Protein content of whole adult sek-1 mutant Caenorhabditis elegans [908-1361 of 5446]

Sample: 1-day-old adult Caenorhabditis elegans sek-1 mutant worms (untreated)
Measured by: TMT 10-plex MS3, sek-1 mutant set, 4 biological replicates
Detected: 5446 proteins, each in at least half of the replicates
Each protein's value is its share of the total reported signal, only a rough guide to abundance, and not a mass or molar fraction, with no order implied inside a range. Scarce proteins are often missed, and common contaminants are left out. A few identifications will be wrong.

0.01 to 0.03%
aagr-2 (Acid Alpha Glucosidase Relate); abts-1 (Anion exchange protein); acbp-3 (Acyl-CoA-binding protein homolog 3); acdh-11 (Acyl-CoA dehydrogenase family member 11); acdh-3 (Acyl CoA DeHydrogenase); acdh-7 (Acyl CoA DeHydrogenase); acer-1 (ACEtyl-CoA Regulator); acox-1.2 (Acyl-coenzyme A oxidase acox-1.2); acp-6 (ACid Phosphatase family); acs-17 (Fatty Acid CoA Synthetase family); acs-19 (Acetyl-coenzyme A synthetase); ads-1 (Alkyldihydroxyacetonephosphate synthase); adss-1 (Adenylosuccinate synthetase); ain-1 (ALG-1 INteracting protein); aipl-1 (AIP1 (Actin Interacting Protein 1) Like).
alh-4 (Aldehyde dehydrogenase); amph-1 (AMPHiphysin homolog); ani-1 (Anillin-like protein 1); arf-1 (ADP-ribosylation factor 1-like 2); arf-3 (ADP-Ribosylation Factor related); arrd-25 (ARRestin Domain protein); art-1 (Probable very-long-chain enoyl-CoA reductase art-1); arx-5 (Probable actin-related protein 2/3 complex subunit 3); arx-7 (Actin-related protein 2/3 complex subunit 5); asg-2 (Probable ATP synthase subunit g 2, mitochondrial); asp-5 (ASpartyl Protease); atic-1 (5-Aminoimidazole-4-carboxamide ribonucleotide formylTransferase/IMP Cyclohydrolase homolog); atln-1 (ATLastiN (Endoplasmic reticulum GTPase) related); attf-2 (AT hook Transcription Factor family); atx-2 (ATX (Ataxin) related).
B0035.15 (Uncharacterized protein B0035.15); B0334.3 (2-hydroxyacyl-CoA lyase); B0336.3 (C3H1-type domain-containing protein); best-14 (Bestrophin homolog 14); bpnt-1 (3'(2'), 5'-BisPhosphate NucleoTidase 1 homolog); bub-1 (Mitotic checkpoint serine/threonine-protein kinase bub-1); C01B10.3 (Endonuclease/exonuclease/phosphatase family protein); C01F1.3 (dTDP-D-glucose 4,6-dehydratase); C10G8.8 (HABP4_PAI-RBP1 domain-containing protein); C11D2.7 (PUA domain-containing protein); C14F11.4 (AIP3 domain-containing protein); C16C10.4 (Probable histone deacetylase complex subunit SAP18); C24B9.3 (VWFA domain-containing protein); C24D10.6 (CHCH domain-containing protein); C25A1.4 (RRM domain-containing protein).
C27B7.5 (CCHC-type domain-containing protein); C27H6.8 (MYG1 protein C27H6.8); C29E4.12 (Protein FMC1 homolog); C34C12.8 (GrpE protein homolog, mitochondrial); C36A4.4 (Probable UDP-N-acetylglucosamine pyrophosphorylase); C38D4.4 (HTH OST-type domain-containing protein); C39B5.5 (Cystatin); C39D10.7 (Chitin-binding type-2 domain-containing protein); C44B7.5 (Uncharacterized protein C44B7.5); C46C2.2 (Major facilitator superfamily (MFS) profile domain-containing protein); C46G7.2 (Uncharacterized protein); C49C3.4 (EGF-like domain-containing protein); C52E12.1 (RING-type E3 ubiquitin transferase); cah-4 (Carbonic AnHydrase); cash-1 (CKA And Striatin Homolog).
cbd-1 (Chitin-binding domain protein cbd-1); ccct-1 (Coiled-coil and C2 domain-containing protein 1-like); cdc-48.1 (Transitional endoplasmic reticulum ATPase homolog 1); cec-7 (C.Elegans Chromodomain protein); CELE_D2030.2 (ATP-dependent Clp protease ATP-binding subunit clpX-like, mitochondrial); CELE_D2045.2 (Proteasome component Ecm29 N-terminal domain-containing protein); CELE_F11A10.7 (RRM domain-containing protein); CELE_F17A9.4 (NADH:flavin oxidoreductase/NADH oxidase N-terminal domain-containing protein); CELE_F18C12.3 (Serum response factor-binding protein 1); CELE_F19F10.9 (SNU (Yeast Small NUclear ribonucleoprotein associated) homolog); CELE_F20D6.11 (Rieske domain-containing protein); CELE_F35D11.4 (CYTH domain-containing protein); CELE_F38E9.5 (Twinfilin); CELE_F40A3.3 (Phosphatidylethanolamine-binding protein); CELE_F40G9.17 (26S proteasome non-ATPase regulatory subunit 10).
CELE_F41G3.6 (DUF2013 domain-containing protein); CELE_F46C5.9 (WD_REPEATS_REGION domain-containing protein); CELE_F47B7.2 (Sulfhydryl oxidase); CELE_F49C12.15 (Serine/arginine repetitive matrix protein 2-like); CELE_F49D11.10 (WD_REPEATS_REGION domain-containing protein); CELE_F52B5.2 (Protein kinase domain-containing protein); CELE_F52B5.3 (Probable ATP-dependent RNA helicase spindle-E); CELE_F54A3.2 (TOG domain-containing protein); CELE_F54C9.9 (Protein KRI1 homolog); CELE_F57F5.1 (Peptidase C1A papain C-terminal domain-containing protein); CELE_F57H12.6 (DUF148 domain-containing protein); CELE_F58B3.4 (NUC153 domain-containing protein); CELE_F58B4.5 (CHK kinase-like domain-containing protein); CELE_H19N07.3 (MRG domain-containing protein); CELE_K01A2.5 (AB hydrolase-1 domain-containing protein).
CELE_K02D7.1 (Purine nucleoside phosphorylase); CELE_K02F3.9 (DUF148 domain-containing protein); CELE_K03B8.6 (Uncharacterized protein); CELE_K11B4.1 (Ig-like domain-containing protein); CELE_M01G5.3 (Transmembrane protein 120 homolog); CELE_M04B2.4 (FAD-dependent oxidoreductase domain-containing protein 1); CELE_M05D6.6 (TAil-Anchored Protein); CELE_M142.5 (AD domain-containing protein); CELE_M57.2 (Geranylgeranyl transferase type-2 subunit alpha); CELE_R02F2.7 (Myb-binding protein 1A-like protein); CELE_R04F11.2 (ATP synthase F(0) complex subunit e, mitochondrial); CELE_R05D11.4 (Probable ATP-dependent RNA helicase DDX52); CELE_R07H5.8 (Adenosine kinase); CELE_R09H10.5 (EGF-like domain-containing protein); CELE_T07F10.1 (Aminopeptidase).
CELE_T12D8.9 (Protein PFC0760c-like); CELE_T19B10.2 (DUF19 domain-containing protein); CELE_T22C1.6 (Transport and Golgi organization protein 1 homolog); CELE_T23H2.3 (Transcription termination factor 2); CELE_T24H7.2 (Hypoxia up-regulated protein 1); CELE_T25G3.3 (60S ribosomal export protein NMD3); CELE_W04G3.5 (Uncharacterized protein); CELE_W07E6.2 (NLE domain-containing protein); CELE_Y10G11A.1 (5'-nucleotidase); CELE_Y111B2A.12 (WD_REPEATS_REGION domain-containing protein); CELE_Y18D10A.11 (Dynein regulatory complex subunit 4); CELE_Y37A1B.17 (SH3 domain-containing GRB2-like protein); CELE_Y41D4A.5 (Protein-tyrosine-phosphatase); CELE_Y41D4B.11 (DUF1014-domain-containing protein); CELE_Y45F10B.13 (Chitin-binding type-2 domain-containing protein).
CELE_Y45F10D.7 (WD_REPEATS_REGION domain-containing protein); CELE_Y45G5AL.1 (Late endosomal/lysosomal adaptor and MAPK and MTOR activator 1); CELE_Y47G6A.21 (DeHydrogenases, Short chain); CELE_Y53G8AL.2 (NADH dehydrogenase [ubiquinone] 1 alpha subcomplex subunit 9, mitochondrial); CELE_Y54G11A.2 (Coiled-coil domain-containing protein 25); CELE_Y54H5A.1 (Glutamate-rich WD repeat-containing protein 1); CELE_Y55F3AM.3 (RRM domain-containing protein); CELE_Y55F3AR.2 (Thioredoxin domain-containing protein); CELE_Y66D12A.9 (Proteasome activator complex subunit 3); CELE_Y71G10AL.1 (RRM domain-containing protein); CELE_Y71G12B.10 (hydroxymethylglutaryl-CoA lyase); CELE_Y71H2AM.11 (Peptidase M20 dimerisation domain-containing protein); CELE_Y71H2AM.5 (Cytochrome oxidase c subunit VIb); CELE_Y73C8B.3 (AB hydrolase-1 domain-containing protein); CELE_Y87G2A.13 (Lysosomal cobalamin transporter).
CELE_Y92H12A.4 (SOSS complex subunit A homolog); CELE_Y94H6A.5 (RNA helicase); CELE_ZC412.3 (Abnormal cell migration protein 18-like fibronectin type I domain-containing protein); CELE_ZK1307.8 (Glucosidase 2 subunit beta); CELE_ZK550.3 (Peptidase M3A/M3B catalytic domain-containing protein); CELE_ZK858.6 (Transmembrane 9 superfamily member); cey-1 (C. Elegans Y-box); cey-4 (C. Elegans Y-box); cfim-2 (Cleavage Factor IM (CFIm) homolog); chd-7 (Chromodomain and Helicase Domain protein); cisd-1 (CDGSH Iron Sulfur Domain protein homolog); cle-1 (CoLlagen with Endostatin domain); clp-1 (Calpain clp-1); cnp-2 (Calcineurin-interacting protein 2); cnx-1 (Calnexin).
coa-7 (Cytochrome c oxidase assembly factor 7 homolog); col-119 (COLlagen); col-124 (COLlagen); col-140 (COLlagen); col-71 (Cuticle collagen 71); cox-15 (Cytochrome OXidase assembly protein); crn-2 (Cell death-related nuclease 2); csnk-1 (Casein kinase I gamma); cth-2 (Putative cystathionine gamma-lyase 2); ctl-1 (Catalase-2); ctsa-1.2 (Serine carboxypeptidase ctsa-1.2); cua-1 (CU (Copper) ATPase); cul-2 (Cullin-2); cul-4 (Cullin-4); cyc-2.1 (Cytochrome c 2.1).
cyn-13 (Peptidyl-prolyl cis-trans isomerase E); cyn-15 (CYclophyliN); cyn-5 (Peptidyl-prolyl cis-trans isomerase 5); cyn-7 (Peptidyl-prolyl cis-trans isomerase 7); czw-1 (Centromere/kinetochore protein zw10 homolog); dad-1 (Dolichyl-diphosphooligosaccharide--protein glycosyltransferase subunit dad-1); dao-3 (Dauer or Aging adult Overexpression); dbn-1 (DreBriN 1/DreBriN-like (Where Drebrin is from Developmentally REgulated BRaIN protein) family homolog); ddb-1 (DNA damage-binding protein 1); ddo-2 (D-aspartate oxidase 2); dhs-13 (DeHydrogenases, Short chain); dhs-6 (DeHydrogenases, Short chain); dis-3 (Probable exosome complex exonuclease RRP44); dlat-2 (DihydroLipoyllysine-residue AcetylTransferase); dlg-1 (Disks large homolog 1).
dli-1 (Dynein Light Intermediate chain); dnj-16 (DNaJ domain (Prokaryotic heat shock protein)); dnj-30 (DNaJ domain (Prokaryotic heat shock protein)); dnj-9 (DNaJ domain (Prokaryotic heat shock protein)); dnpp-1 (Aspartyl aminopeptidase); dpf-3 (Dipeptidyl Peptidase Four (IV) family); dpy-23 (AP-2 complex subunit mu); dyci-1 (DYnein Chain, light Intermediate); ech-7 (Enoyl-CoA Hydratase); eea-1 (EEA1); egl-30 (Guanine nucleotide-binding protein subunit alpha); eif-2A (Eukaryotic translation initiation factor 2A); eif-2bepsilon (Eukaryotic Initiation Factor); eif-3.G (Eukaryotic translation initiation factor 3 subunit G); elpc-2 (ELongator complex Protein Component).
emb-4 (Intron-binding protein aquarius); emb-9 (Collagen alpha-1(IV) chain); erfa-1 (Eukaryotic peptide chain release factor subunit 1); exos-2 (Exosome complex component RRP4 homolog); F09B12.3 (Putative phospholipase B-like 2); F09E5.3 (Putative deoxyribose-phosphate aldolase); F10C2.4 (DNA polymerase delta catalytic subunit); F14E5.2 (Golgi apparatus protein 1 homolog); F38B2.4 (Adenylate kinase isoenzyme 1); F52B11.2 (Probable phosphomannomutase); F54D5.7 (Probable glutaryl-CoA dehydrogenase, mitochondrial); fard-1 (Fatty acyl-CoA reductase); fars-1 (Phenylalanyl Amino-acyl tRNA Synthetase); fars-2 (Phenylalanyl Amino-acyl tRNA Synthetase); fat-1 (Omega-3 fatty acid desaturase fat-1).
fat-3 (Delta(6)-fatty-acid desaturase fat-3); fcp-1 (RNA polymerase II subunit A C-terminal domain phosphatase); fkb-2 (Peptidylprolyl isomerase); ftn-2 (Ferritin); gale-1 (UDP-glucose 4-epimerase); gba-4 (Putative glucosylceramidase 4); gdi-1 (Rab GDP dissociation inhibitor); glrx-3 (Glutaredoxin 3); gly-5 (Polypeptide N-acetylgalactosaminyltransferase 5); gly-8 (Probable N-acetylgalactosaminyltransferase 8); gmps-1 (Probable GMP synthase [glutamine-hydrolyzing]); got-2.1 (Aspartate aminotransferase); gpb-1 (Guanine nucleotide-binding protein subunit beta-1); gpd-1 (Glyceraldehyde-3-phosphate dehydrogenase 1); gpx-2 (Glutathione peroxidase).
gsa-1 (G protein, Subunit Alpha); gsp-2 (Serine/threonine-protein phosphatase PP1-beta); gsr-1 (Glutathione reductase, mitochondrial); gss-1 (Glutathione synthetase); gst-10 (Glutathione S-transferase P 10); gst-39 (Glutathione S-Transferase); gst-7 (Probable glutathione S-transferase 7); haly-1 (Histidine ammonia-lyase); hmg-1.2 (High mobility group protein 1.2); hmg-12 (High mobility group protein hmg-12); hmg-5 (HMG box-containing protein 5); hmp-1 (HuMPback (Dorsal lumps)); hpo-19 (NADH-cytochrome b5 reductase); hrpf-1 (HnRNP F homolog); hum-4 (Heavy chain, Unconventional Myosin).
hxk-2 (Phosphotransferase); hxk-3 (Phosphotransferase); idhb-1 (Probable isocitrate dehydrogenase [NAD] subunit beta, mitochondrial); idhg-2 (Isocitrate dehydrogenase); ifd-1 (Intermediate filament protein ifd-1); ile-1 (ERGIC-53-like protein); ima-2 (Importin subunit alpha-2); imb-1 (IMportin Beta family); imp-2 (Intramembrane protease 2); inx-12 (Innexin-12); inx-5 (Innexin-5); ipla-1 (Intracellular phospholipase A1); itsn-1 (ITSN (Intersectin) family); itx-1 (InTestinal NeureXin-like); K02D10.1 (Putative NipSnap protein K02D10.1).
K02F3.2 (Probable calcium-binding mitochondrial carrier K02F3.2); K12H4.3 (Ribosome biogenesis protein BRX1 homolog); kcc-1 (K+/Cl-Cotransporter); kdp-1 (KASH (Klarsicht/ANC-1/Syne Homology) Domain Protein); klp-18 (Kinesin-like protein); klp-7 (Kinesin-like protein); kynu-1 (Kynureninase); lbp-2 (Fatty acid-binding protein homolog 2); lbp-9 (Lipid Binding Protein); lem-2 (LEM protein 2); let-363 (Target of rapamycin homolog); let-721 (Electron transfer flavoprotein-ubiquinone oxidoreductase, mitochondrial); let-767 (Very-long-chain 3-oxooacyl-coA reductase let-767); let-858 (Pre-mRNA-splicing factor CWC22 homolog); lin-10 (Protein lin-10).
lpd-5 (LiPid Depleted); lpd-7 (Pescadillo homolog); lron-7 (ELRR (Extracellular Leucine-Rich Repeat) ONly); ltah-1.1 (Aminopeptidase ltah-1.1); lys-4 (LYSozyme); map-1 (Methionine aminopeptidase); maph-1.1 (Microtubule-associated protein homolog maph-1.1); mcm-3 (DNA helicase); mek-2 (Dual specificity mitogen-activated protein kinase kinase mek-2); mel-11 (cGMP-dependent protein kinase interacting domain-containing protein); metr-1 (Probable methionine synthase); misc-1 (Mitochondrial 2-oxoglutarate/malate carrier protein); mlt-11 (Papilin); mog-5 (Probable pre-mRNA-splicing factor ATP-dependent RNA helicase mog-5); mon-2 (Monensin-resistant homolog 2).
mrg-1 (Mortality factor related protein 1); mrp-5 (Multidrug resistance-associated protein 5); mrpl-24 (Large ribosomal subunit protein uL24m); mrpl-28 (Mitochondrial Ribosomal Protein, Large); mrpl-34 (Mitochondrial Ribosomal Protein, Large); mrpl-38 (Mitochondrial Ribosomal Protein, Large); mrpl-40 (Mitochondrial Ribosomal Protein, Large); mrpl-45 (Large ribosomal subunit protein mL45); mrps-26 (Mitochondrial Ribosomal Protein, Small); mrps-34 (Mitochondrial Ribosomal Protein, Small); mrps-5 (Small ribosomal subunit protein uS5m); msh-6 (MSH (MutS Homolog) family); msi-1 (RNA-binding protein Musashi homolog 1); msra-1 (Methionine Sulfoxide Reductase A); nck-1 (NCK (Non-Catalytic region of tyrosine Kinase) adaptor protein family).
ndk-1 (Nucleoside diphosphate kinase); ndua-5 (Probable NADH dehydrogenase [ubiquinone] 1 alpha subcomplex subunit 5); ndus-8 (Probable NADH dehydrogenase [ubiquinone] iron-sulfur protein 8, mitochondrial); nhl-2 (NHL (Ring finger b-box coiled coil) domain containing); nid-1 (NIDogen (Basement membrane protein)); nlp-26 (Neuropeptide-Like Protein); nmt-1 (Glycylpeptide N-tetradecanoyltransferase); npp-1 (Nuclear Pore complex Protein); npp-20 (Protein SEC13 homolog); npp-23 (Nuclear Pore complex Protein); npp-6 (Nuclear Pore complex Protein); nrf-6 (Nose resistant to fluoxetine protein 6); nrfl-1 (Na(+)/H(+) exchange regulatory cofactor-like protein nrfl-1); nsun-5 (26S rRNA (cytosine-C(5))-methyltransferase nsun-5); ntl-2 (NOT-Like (Yeast CCR4/NOT complex component)).
ntl-3 (NOT-Like (Yeast CCR4/NOT complex component)); nucb-1 (NUCleoBindin homolog); pafo-1 (RNA polymerase II-associated factor 1 homolog); pah-1 (Phenylalanine-4-hydroxylase); pat-3 (Integrin beta pat-3); pbs-7 (Proteasome subunit beta); pck-1 (Phosphoenolypyruvate CarboxyKinase); pcp-3 (Prolyl Carboxy Peptidase like); pdhb-1 (Pyruvate dehydrogenase E1 component subunit beta, mitochondrial); pes-7 (Patterned Expression Site); pes-8 (Patterned Expression Site); pfkb-1.1 (6-phosphofructo-2-kinase domain-containing protein); pfn-1 (Profilin-1); pgam-5 (Serine/threonine-protein phosphatase Pgam5, mitochondrial); pgp-2 (p-GlycoProtein related).
phy-2 (Prolyl 4-hydroxylase subunit alpha-2); pid-3 (Protein pid-3); plst-1 (PLaSTin (Actin bundling protein) homolog); pph-6 (Serine/threonine-protein phosphatase 6 catalytic subunit); ppm-1.A (Protein phosphatase ppm-1.A); ppm-1.G (Protein phosphatase ppm-1.G); ppw-2 (Piwi-like protein); pqn-53 (Prion-like-(Q/N-rich)-domain-bearing protein); prdx-2 (Peroxiredoxin prdx-2); prdx-6 (PeRoxireDoXin); prmt-5 (Protein arginine N-methyltransferase 5); pro-2 (Nucleolar complex protein 2 homolog); prp-17 (Yeast PRP (Splicing factor) related); prp-21 (Pre-RNA processing 21); prp-6 (Yeast PRP (Splicing factor) related).
pus-1 (tRNA pseudouridine synthase); pyk-2 (Pyruvate kinase); pyp-1 (Inorganic pyrophosphatase 1); qdpr-1 (Quinoid DihydroPteridine Reductase); R102.4 (Uncharacterized protein R102.4); R12E2.11 (Orotate phosphoribosyltransferase); rab-5 (RAB family); rad-50 (Uncharacterized protein); ran-5 (Associated with RAN (Nuclear import/export) function); rbd-1 (RBD (RNA binding domain) protein); retr-1 (Retrotransposon-like protein 1); rfp-1 (E3 ubiquitin-protein ligase bre-1); rha-1 (ATP-dependent RNA helicase A); rme-8 (Endocytosis protein RME-8); rol-1 (ROLler: helically twisted, animals roll when moving).
rpa-2 (Replication Protein A homolog); rpia-1 (Probable-ribose 5-phosphate isomerase); rpl-11.2 (Large ribosomal subunit protein uL5B); rpl-27 (Large ribosomal subunit protein eL27); rpl-37A (Large ribosomal subunit protein eL43); rpn-10 (26S proteasome non-ATPase regulatory subunit 4); rpn-12 (26S proteasome non-ATPase regulatory subunit 8); rpoa-49 (RNA POlymerase I (A) subunit); rps-21 (Small ribosomal subunit protein eS21); rps-23 (Small ribosomal subunit protein uS12); rps-26 (Small ribosomal subunit protein eS26); rpt-3 (Probable 26S proteasome regulatory subunit 6B); rrp-1 (Ribosomal RNA processing protein 1 homolog); rrsr-1 (Ribosome biogenesis regulatory protein homolog); rsd-3 (ENTH domain-containing protein).
rsp-1 (Probable splicing factor, arginine/serine-rich 1); rsu-1 (Ras SUppressor homolog); sams-4 (Probable S-adenosylmethionine synthase 4); sbds-1 (Ribosome maturation protein SBDS); sco-1 (SCO (Yeast Suppressor of Cytochrome Oxidase deficiency) homolog); sds-22 (Protein phosphatase 1 regulatory subunit SDS22 homolog); sel-1 (S5 DRBM domain-containing protein); set-18 (Histone-lysine N-methyltransferase set-18); sft-4 (Surfeit locus protein 4 homolog); sftb-1 (Splicing Factor ThreeB (3b) Subunit homolog); sfxn-5 (Sideroflexin-5); sgk-1 (Serine/threonine-protein kinase sgk-1); skpo-3 (ShK domain and PerOxidase domain containing protein); skr-2 (Skp1-related protein); slc-25a10 (Mitochondrial dicarboxylate carrier).
snap-29 (Soluble NSF attachment protein 29); snu-13 (Small nuclear ribonucleoprotein associated homolog 13); snx-1 (Sorting NeXin); sod-1 (Superoxide dismutase [Cu-Zn]); sptl-1 (Serine palmitoyltransferase 1); sqv-4 (UDP-glucose 6-dehydrogenase); srp-7 (Serpin domain-containing protein); stim-1 (Stromal interaction molecule 1); sur-6 (Serine/threonine-protein phosphatase 2A regulatory subunit sur-6); syf-1 (SYF pre-mRNA splicing factor homolog); symk-1 (SYMpleKin cleavage and polyadenylation factor); T24H10.1 (Putative transcription elongation factor S-II); tag-147 (BTB domain-containing protein); tag-151 (Pre-rRNA-processing protein TSR1 homolog); tag-153 (NOT2/NOT3/NOT5 C-terminal domain-containing protein).
tax-6 (Serine/threonine-protein phosphatase 2B catalytic subunit); tbc-14 (TBC (Tre-2/Bub2/Cdc16) domain family); tiar-1 (Cytotoxic granule-associated RNA binding protein tiar-1); tin-13 (Mitochondrial import inner membrane translocase subunit tim-13); tnt-4 (TropoNin T); tps-2 (Alpha,alpha-trehalose-phosphate synthase [UDP-forming] 2); tpxl-1 (TPX2 (Targeting Protein for Xenopus Klp2)-Like); trm-1 (tRNA (guanine(26)-N(2))-dimethyltransferase); tsg-101 (Tumor Susceptibility Gene homolog); ttc-37 (TeTratriCopeptide repeat domain protein related); ttr-14 (TransThyretin-Related family domain); ttr-2 (Transthyretin-like protein 2); ttr-25 (TransThyretin-Related family domain); txl-1 (ThioredoXin-Like); ubh-4 (Ubiquitin carboxyl-terminal hydrolase ubh-4).
ubql-1 (Ubiquilin); ubxn-2 (UBX domain-containing protein 2); ucr-2.2 (Ubiquinol-Cytochrome c oxidoReductase complex); ucr-2.3 (Ubiquinol-Cytochrome c oxidoReductase complex); ufbp-1 (DDRGK domain-containing protein 1); ufd-1 (Ubiquitin fusion degradation protein 1 homolog); ugt-12 (UDP-GlucuronosylTransferase); ula-1 (NEDD8-activating enzyme E1 regulatory subunit); ule-5 (Uterine Lumin Expressed/locailized); umps-1 (Uridine 5'-monophosphate synthase); unc-108 (Ras-related protein Rab-2); unc-112 (Protein unc-112); unc-115 (Actin-binding lim zn-finger protein limatin involved in axon guidance); unc-16 (JNK-interacting protein); unc-32 (V-type proton ATPase 116 kDa subunit a 1).
unc-43 (Calcium/calmodulin-dependent protein kinase type II); unc-57 (Endophilin-A homolog); unc-95 (LIM domain-containing protein unc-95); upp-1 (Uridine and thymidine phosphorylase); usp-50 (Ubiquitin Specific Protease); vacl-14 (VAC (Yeast VACuole morphology)-Like); vha-16 (V-type proton ATPase subunit); vha-19 (V-type proton ATPase subunit S1); vha-20 (Vacuolar H ATPase); vit-3 (Vitellogenin-3); vps-35 (Vacuolar protein sorting-associated protein 35); vps-60 (Related to yeast Vacuolar Protein Sorting factor); W03F9.1 (Zinc finger protein ZPR1 homolog); wars-1 (Tryptophanyl(W) Amino-acyl tRNA Synthetase); wdr-46 (WD repeat-containing protein 46).
Y45G12B.3 (L-2-hydroxyglutarate dehydrogenase, mitochondrial); Y54E10A.10 (Ribosome production factor 2 homolog); ZK512.2 (Probable ATP-dependent RNA helicase DDX55 homolog); ZK686.3 (Probable dolichyl-diphosphooligosaccharide--protein glycosyltransferase subunit 3).